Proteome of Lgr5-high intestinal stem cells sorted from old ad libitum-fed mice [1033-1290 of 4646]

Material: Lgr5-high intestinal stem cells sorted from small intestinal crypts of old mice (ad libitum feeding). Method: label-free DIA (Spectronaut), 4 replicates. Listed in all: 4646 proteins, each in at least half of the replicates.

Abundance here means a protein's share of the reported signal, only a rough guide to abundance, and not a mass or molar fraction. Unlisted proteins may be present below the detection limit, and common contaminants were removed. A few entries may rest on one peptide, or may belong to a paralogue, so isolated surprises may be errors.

1033. Chchd2, Coiled-coil-helix-coiled-coil-helix domain-containing protein 2 [0.015%]
1034. Psmd2, 26S proteasome non-ATPase regulatory subunit 2 [0.015%]
1035. Uso1, General vesicular transport factor p115 [0.015%]
1036. Psmd3, 26S proteasome non-ATPase regulatory subunit 3 [0.015%]
1037. Pex26, Peroxisome assembly protein 26 [0.015%]
1038. Abce1, ATP-binding cassette sub-family E member 1 [0.015%]
1039. Sh3bgrl3, SH3 domain-binding glutamic acid-rich-like protein 3 [0.015%]
1040. Otub1, Ubiquitin thioesterase OTUB1 [0.015%]
1041. Ndufa5, NADH dehydrogenase [ubiquinone] 1 alpha subcomplex subunit 5 [0.015%]
1042. Hint2, Adenosine 5'-monophosphoramidase HINT2 [0.015%]
1043. Gale, UDP-glucose 4-epimerase [0.015%]
1044. Magt1, Dolichyl-diphosphooligosaccharide--protein glycosyltransferase subunit MAGT1 [0.015%]
1045. Aimp2, Aminoacyl tRNA synthase complex-interacting multifunctional protein 2 [0.015%]
1046. Cad, Multifunctional protein CAD [0.015%]
1047. Ybx3, Y-box-binding protein 3 [0.015%]
1048. Nomo1, BOS complex subunit NOMO1 [0.015%]
1049. Pak1, Serine/threonine-protein kinase PAK 1 [0.015%]
1050. Ppa2, Inorganic pyrophosphatase 2, mitochondrial [0.015%]
1051. Atp2a3, Sarcoplasmic/endoplasmic reticulum calcium ATPase 3 [0.015%]
1052. Maob, Amine oxidase [flavin-containing] B [0.015%]
1053. Anxa13, Annexin A13 [0.015%]
1054. Slc1a5, Neutral amino acid transporter B(0) [0.015%]
1055. Nup93, Nuclear pore complex protein Nup93 [0.015%]
1056. Eml4, Echinoderm microtubule-associated protein-like 4 [0.015%]
1057. Mtco1, Cytochrome c oxidase subunit 1 [0.015%]
1058. Xrn2, 5'-3' exoribonuclease 2 [0.015%]
1059. Ap2m1, AP-2 complex subunit mu [0.015%]
1060. Iars2, Isoleucine--tRNA ligase, mitochondrial [0.015%]
1061. Defa1, Alpha-defensin 1 [0.015%]
1062. Srsf10, Serine/arginine-rich splicing factor 10 [0.015%]
1063. Tmx1, Thioredoxin-related transmembrane protein 1 [0.015%]
1064. Plgrkt, Plasminogen receptor (KT) [0.015%]
1065. Pon3, Serum paraoxonase/lactonase 3 [0.015%]
1066. Tomm70, Mitochondrial import receptor subunit TOM70 [0.015%]
1067. Isoc1, Isochorismatase domain-containing protein 1 [0.015%]
1068. Ube2k, Ubiquitin-conjugating enzyme E2 K [0.015%]
1069. Gna11, Guanine nucleotide-binding protein subunit alpha-11 [0.015%]
1070. Cops3, COP9 signalosome complex subunit 3 [0.015%]
1071. Slc27a2, Long-chain fatty acid transport protein 2 [0.015%]
1072. Nudt21, Cleavage and polyadenylation specificity factor subunit 5 [0.015%]
1073. Ilf3, Interleukin enhancer-binding factor 3 [0.015%]
1074. H2-D1, H-2 class I histocompatibility antigen, D-B alpha chain [0.015%]
1075. Septin5, Septin-5 [0.015%]
1076. Casp1, Caspase-1 [0.015%]
1077. Sumo1, Small ubiquitin-related modifier 1 [0.015%]
1078. Lsm2, U6 snRNA-associated Sm-like protein LSm2 [0.015%]
1079. Lars1, Leucine--tRNA ligase, cytoplasmic [0.015%]
1080. Pafah1b1, Platelet-activating factor acetylhydrolase IB subunit beta [0.015%]
1081. Pafah1b2, Platelet-activating factor acetylhydrolase IB subunit alpha2 [0.015%]
1082. Picalm, Phosphatidylinositol-binding clathrin assembly protein [0.015%]
1083. H3-5/H3-3a, Histone H3.3C [0.015%]
1084. Engase, Cytosolic endo-beta-N-acetylglucosaminidase [0.014%]
1085. Pgrmc2, Membrane-associated progesterone receptor component 2 [0.014%]
1086. Pgm2, Phosphopentomutase [0.014%]
1087. Adsl, Adenylosuccinate lyase [0.014%]
1088. Psmb3, Proteasome subunit beta type-3 [0.014%]
1089. Snx1, Sorting nexin-1 [0.014%]
1090. Suox, Sulfite oxidase, mitochondrial [0.014%]
1091. Psmd6, 26S proteasome non-ATPase regulatory subunit 6 [0.014%]
1092. Ddx1, ATP-dependent RNA helicase DDX1 [0.014%]
1093. Psmc6, 26S proteasome regulatory subunit 10B [0.014%]
1094. Skp1, S-phase kinase-associated protein 1 [0.014%]
1095. Tmed9, Transmembrane emp24 domain-containing protein 9 [0.014%]
1096. Ide, Insulin-degrading enzyme [0.014%]
1097. Casp3, Caspase-3 [0.014%]
1098. Psmd1, 26S proteasome non-ATPase regulatory subunit 1 [0.014%]
1099. Nherf1, Na(+)/H(+) exchange regulatory cofactor NHE-RF1 [0.014%]
1100. Rpl37a, Large ribosomal subunit protein eL43 [0.014%]
1101. Mmp7, Matrilysin [0.014%]
1102. Tsn, Translin [0.014%]
1103. Mtnd1, NADH-ubiquinone oxidoreductase chain 1 [0.014%]
1104. Pcnp, PEST proteolytic signal-containing nuclear protein [0.014%]
1105. Myh11, Myosin-11 [0.014%]
1106. Cdc5l, Cell division cycle 5-like protein [0.014%]
1107. Dnmt1, DNA (cytosine-5)-methyltransferase 1 [0.014%]
1108. Tpp1, Tripeptidyl-peptidase 1 [0.014%]
1109. Apool, MICOS complex subunit Mic27 [0.014%]
1110. Xpnpep1, Xaa-Pro aminopeptidase 1 [0.014%]
1111. Jpt1, Jupiter microtubule associated homolog 1 [0.014%]
1112. Snw1, SNW domain-containing protein 1 [0.014%]
1113. Sacm1l, Phosphatidylinositol-3-phosphatase SAC1 [0.014%]
1114. Golm1, Golgi membrane protein 1 [0.014%]
1115. Psmb9, Proteasome subunit beta type-9 [0.014%]
1116. Eif3e, Eukaryotic translation initiation factor 3 subunit E [0.014%]
1117. Cisd2, CDGSH iron-sulfur domain-containing protein 2 [0.014%]
1118. Crocc, Rootletin [0.014%]
1119. Kctd16, BTB/POZ domain-containing protein KCTD16 [0.014%]
1120. Acin1, Apoptotic chromatin condensation inducer in the nucleus [0.014%]
1121. Aimp1, Aminoacyl tRNA synthase complex-interacting multifunctional protein 1 [0.014%]
1122. Tmed4, Transmembrane emp24 domain-containing protein 4 [0.014%]
1123. Snx2, Sorting nexin-2 [0.014%]
1124. Mmut, Methylmalonyl-CoA mutase, mitochondrial [0.014%]
1125. Gss, Glutathione synthetase [0.014%]
1126. Larp1, La-related protein 1 [0.014%]
1127. Paics, Bifunctional phosphoribosylaminoimidazole carboxylase/phosphoribosylaminoimidazole succinocarboxamide synthetase [0.014%]
1128. Urod, Uroporphyrinogen decarboxylase [0.014%]
1129. Sult1d1, Sulfotransferase 1 family member D1 [0.014%]
1130. Ctsb, Cathepsin B [0.014%]
1131. Actn1, Alpha-actinin-1 [0.014%]
1132. Dpy30, Protein dpy-30 homolog [0.014%]
1133. Yars1, Tyrosine--tRNA ligase, cytoplasmic [0.014%]
1134. Oxct1, Succinyl-CoA:3-ketoacid coenzyme A transferase 1, mitochondrial [0.014%]
1135. Naxe, NAD(P)H-hydrate epimerase [0.014%]
1136. Rnmt, mRNA cap guanine-N(7) methyltransferase [0.014%]
1137. Snrpb2, U2 small nuclear ribonucleoprotein B'' [0.014%]
1138. Vps4b, Vacuolar protein sorting-associated protein 4B [0.014%]
1139. Elob, Elongin-B [0.014%]
1140. Mtx1, Metaxin-1 [0.014%]
1141. Manf, Mesencephalic astrocyte-derived neurotrophic factor [0.014%]
1142. Cpt1a, Carnitine O-palmitoyltransferase 1, liver isoform [0.014%]
1143. Thop1, Thimet oligopeptidase [0.014%]
1144. Sae1, SUMO-activating enzyme subunit 1 [0.014%]
1145. Btf3, Transcription factor BTF3 [0.014%]
1146. Uchl3, Ubiquitin carboxyl-terminal hydrolase isozyme L3 [0.014%]
1147. Cnpy2, Protein canopy homolog 2 [0.013%]
1148. Mpdu1, Mannose-P-dolichol utilization defect 1 protein [0.013%]
1149. Pdxk, Pyridoxal kinase [0.013%]
1150. Hdgfl2, Hepatoma-derived growth factor-related protein 2 [0.013%]
1151. Purb, Transcriptional regulator protein Pur-beta [0.013%]
1152. Safb2, Scaffold attachment factor B2 [0.013%]
1153. Alg5, Dolichyl-phosphate beta-glucosyltransferase [0.013%]
1154. Coq9, Ubiquinone biosynthesis protein COQ9, mitochondrial [0.013%]
1155. Mapk15, Mitogen-activated protein kinase 15 [0.013%]
1156. Rnps1, RNA-binding protein with serine-rich domain 1 [0.013%]
1157. Kpna2, Importin subunit alpha-1 [0.013%]
1158. Papola, Poly(A) polymerase alpha [0.013%]
1159. Sh3bgrl, Adapter Sh3bgrl [0.013%]
1160. Sfxn3, Sideroflexin-3 [0.013%]
1161. G6pdx, Glucose-6-phosphate 1-dehydrogenase X [0.013%]
1162. Psmc5, 26S proteasome regulatory subunit 8 [0.013%]
1163. Mpc2, Mitochondrial pyruvate carrier 2 [0.013%]
1164. Bcat2, Branched-chain-amino-acid aminotransferase, mitochondrial [0.013%]
1165. Tubb2a, Tubulin beta-2A chain [0.013%]
1166. Rrm1, Ribonucleoside-diphosphate reductase large subunit [0.013%]
1167. Mrpl21, Large ribosomal subunit protein bL21m [0.013%]
1168. Alb, Albumin [0.013%]
1169. Tomm40, Mitochondrial import receptor subunit TOM40 homolog [0.013%]
1170. Dsg2, Desmoglein-2 [0.013%]
1171. H2-Ab1, H-2 class II histocompatibility antigen, A beta chain [0.013%]
1172. Cttn, Src substrate cortactin [0.013%]
1173. Ap2a1, AP-2 complex subunit alpha-1 [0.013%]
1174. Capn1, Calpain-1 catalytic subunit [0.013%]
1175. Syngr2, Synaptogyrin-2 [0.013%]
1176. Fto, Alpha-ketoglutarate-dependent dioxygenase FTO [0.013%]
1177. Clns1a, Methylosome subunit pICln [0.013%]
1178. Asns, Asparagine synthetase [glutamine-hydrolyzing] [0.013%]
1179. Calu, Calumenin [0.013%]
1180. Pmpca, Mitochondrial-processing peptidase subunit alpha [0.013%]
1181. Src, Proto-oncogene tyrosine-protein kinase Src [0.013%]
1182. Ptrh2, Peptidyl-tRNA hydrolase 2, mitochondrial [0.013%]
1183. Clint1, Clathrin interactor 1 [0.013%]
1184. Nras, GTPase NRas [0.013%]
1185. Mccc2, Methylcrotonoyl-CoA carboxylase beta chain, mitochondrial [0.013%]
1186. Pigs, GPI-anchor transamidase component PIGS [0.013%]
1187. Tnpo1, Transportin-1 [0.013%]
1188. Cpsf6, Cleavage and polyadenylation specificity factor subunit 6 [0.013%]
1189. Ufm1, Ubiquitin-fold modifier 1 [0.013%]
1190. Ppil1, Peptidyl-prolyl cis-trans isomerase-like 1 [0.013%]
1191. Bcl2l14, Apoptosis facilitator Bcl-2-like protein 14 [0.013%]
1192. Csnk2a1, Casein kinase II subunit alpha [0.013%]
1193. Slc7a1, High affinity cationic amino acid transporter 1 [0.013%]
1194. Blvra, Biliverdin reductase A [0.013%]
1195. Cuta, Protein CutA [0.013%]
1196. Clca1, Calcium-activated chloride channel regulator 1 [0.013%]
1197. Csnk1a1, Casein kinase I isoform alpha [0.013%]
1198. Prodh, Proline dehydrogenase 1, mitochondrial [0.013%]
1199. Abcf1, ATP-binding cassette sub-family F member 1 [0.013%]
1200. Tomm20, Mitochondrial import receptor subunit TOM20 homolog [0.013%]
1201. Bphl, Serine hydrolase BPHL [0.013%]
1202. Ccar1, Cell division cycle and apoptosis regulator protein 1 [0.013%]
1203. Msh6, DNA mismatch repair protein Msh6 [0.013%]
1204. Ugp2, UTP--glucose-1-phosphate uridylyltransferase [0.013%]
1205. Ehhadh, Peroxisomal bifunctional enzyme [0.013%]
1206. Ythdf3, YTH domain-containing family protein 3 [0.013%]
1207. Arl1, ADP-ribosylation factor-like protein 1 [0.013%]
1208. Mta2, Metastasis-associated protein MTA2 [0.013%]
1209. Cda, Cytidine deaminase [0.013%]
1210. Tuba1c, Tubulin alpha-1C chain [0.013%]
1211. Ndufb1, NADH dehydrogenase [ubiquinone] 1 beta subcomplex subunit 1 [0.013%]
1212. Dctn2, Dynactin subunit 2 [0.012%]
1213. Eif3h, Eukaryotic translation initiation factor 3 subunit H [0.012%]
1214. Vps26a, Vacuolar protein sorting-associated protein 26A [0.012%]
1215. Snrpf, Small nuclear ribonucleoprotein F [0.012%]
1216. Pitrm1, Presequence protease, mitochondrial [0.012%]
1217. Ndufs2, NADH dehydrogenase [ubiquinone] iron-sulfur protein 2, mitochondrial [0.012%]
1218. Sf3a1, Splicing factor 3A subunit 1 [0.012%]
1219. Sugt1, Protein SGT1 homolog [0.012%]
1220. Mrps34, Small ribosomal subunit protein mS34 [0.012%]
1221. Hmgcl, Hydroxymethylglutaryl-CoA lyase, mitochondrial [0.012%]
1222. Alox5ap, Arachidonate 5-lipoxygenase-activating protein [0.012%]
1223. Anxa7, Annexin A7 [0.012%]
1224. Dnase1, Deoxyribonuclease-1 [0.012%]
1225. Thumpd1, THUMP domain-containing protein 1 [0.012%]
1226. Mtpn, Myotrophin [0.012%]
1227. Kif5b, Kinesin-1 heavy chain [0.012%]
1228. Ppp1cc, Serine/threonine-protein phosphatase PP1-gamma catalytic subunit [0.012%]
1229. Abcd3, ATP-binding cassette sub-family D member 3 [0.012%]
1230. Srp68, Signal recognition particle subunit SRP68 [0.012%]
1231. Derl1, Derlin-1 [0.012%]
1232. Tpd52l2, Tumor protein D54 [0.012%]
1233. Ddi2, Protein DDI1 homolog 2 [0.012%]
1234. Cdv3, Protein CDV3 [0.012%]
1235. Gmppb, Mannose-1-phosphate guanylyltransferase catalytic subunit beta [0.012%]
1236. Grpel1, GrpE protein homolog 1, mitochondrial [0.012%]
1237. Ptcd3, Small ribosomal subunit protein mS39 [0.012%]
1238. Pdcd6ip, Programmed cell death 6-interacting protein [0.012%]
1239. Fbll1, RNA 2'-O-methyltransferase FBLL1 [0.012%]
1240. Hexa, Beta-hexosaminidase subunit alpha [0.012%]
1241. Ndufv3, NADH dehydrogenase [ubiquinone] flavoprotein 3, mitochondrial [0.012%]
1242. Tma7, Translation machinery-associated protein 7 [0.012%]
1243. Aldh1l1, Cytosolic 10-formyltetrahydrofolate dehydrogenase [0.012%]
1244. Ndufa1, NADH dehydrogenase [ubiquinone] 1 alpha subcomplex subunit 1 [0.012%]
1245. Tab1, TGF-beta-activated kinase 1 and MAP3K7-binding protein 1 [0.012%]
1246. Tf, Serotransferrin [0.012%]
1247. Fam98b, Protein FAM98B [0.012%]
1248. Mthfd1l, Monofunctional C1-tetrahydrofolate synthase, mitochondrial [0.012%]
1249. Rreb1, Ras-responsive element-binding protein 1 [0.012%]
1250. Aadac, Arylacetamide deacetylase [0.012%]
1251. Psmd5, 26S proteasome non-ATPase regulatory subunit 5 [0.012%]
1252. Timm8a1, Mitochondrial import inner membrane translocase subunit Tim8 A [0.012%]
1253. Mapk1ip1l, MAPK-interacting and spindle-stabilizing protein-like [0.012%]
1254. Timm50, Mitochondrial import inner membrane translocase subunit TIM50 [0.012%]
1255. Pqbp1, Polyglutamine-binding protein 1 [0.012%]
1256. Trpm1, Transient receptor potential cation channel subfamily M member 1 [0.012%]
1257. Eif1b, Eukaryotic translation initiation factor 1b [0.012%]
1258. Hcfc1, Host cell factor 1 [0.012%]
1259. Rab14, Ras-related protein Rab-14 [0.012%]
1260. Itgb4, Integrin beta-4 [0.012%]
1261. Rer1, Protein RER1 [0.012%]
1262. Vat1, Synaptic vesicle membrane protein VAT-1 homolog [0.012%]
1263. Sf3b4, Splicing factor 3B subunit 4 [0.012%]
1264. Znf207, BUB3-interacting and GLEBS motif-containing protein ZNF207 [0.012%]
1265. Prpf40a, Pre-mRNA-processing factor 40 homolog A [0.012%]
1266. Eif3j1, Eukaryotic translation initiation factor 3 subunit J-A [0.012%]
1267. Sephs2, Selenide, water dikinase 2 [0.012%]
1268. Dbnl, Drebrin-like protein [0.012%]
1269. Slc25a20, Mitochondrial carnitine/acylcarnitine carrier protein [0.012%]
1270. Oxa1l, Mitochondrial inner membrane protein OXA1L [0.012%]
1271. Aldh6a1, Methylmalonate-semialdehyde/malonate-semialdehyde dehydrogenase [acylating], mitochondrial [0.012%]
1272. Pdcd6, Programmed cell death protein 6 [0.012%]
1273. Pin1, Peptidyl-prolyl cis-trans isomerase NIMA-interacting 1 [0.012%]
1274. Dbt, Lipoamide acyltransferase component of branched-chain alpha-keto acid dehydrogenase complex, mitochondrial [0.012%]
1275. Glrx5, Glutaredoxin-related protein 5, mitochondrial [0.012%]
1276. Gdpd1, Lysophospholipase D GDPD1 [0.012%]
1277. Septin7, Septin-7 [0.012%]
1278. Tjp2, Tight junction protein 2 [0.012%]
1279. Misp, Mitotic interactor and substrate of PLK1 [0.012%]
1280. Cyp51a1, Lanosterol 14-alpha demethylase [0.012%]
1281. Mars1, Methionine--tRNA ligase, cytoplasmic [0.012%]
1282. Acss2, Acetyl-coenzyme A synthetase, cytoplasmic [0.012%]
1283. Dcakd, Dephospho-CoA kinase domain-containing protein [0.012%]
1284. Lpcat3, Lysophospholipid acyltransferase 5 [0.012%]
1285. Arglu1, Arginine and glutamate-rich protein 1 [0.012%]
1286. Gfpt1, Glutamine--fructose-6-phosphate aminotransferase [isomerizing] 1 [0.012%]
1287. Mydgf, Myeloid-derived growth factor [0.012%]
1288. Por, NADPH--cytochrome P450 reductase [0.012%]
1289. Nop10, H/ACA ribonucleoprotein complex subunit 3 [0.012%]
1290. Acy1, Aminoacylase-1 [0.012%]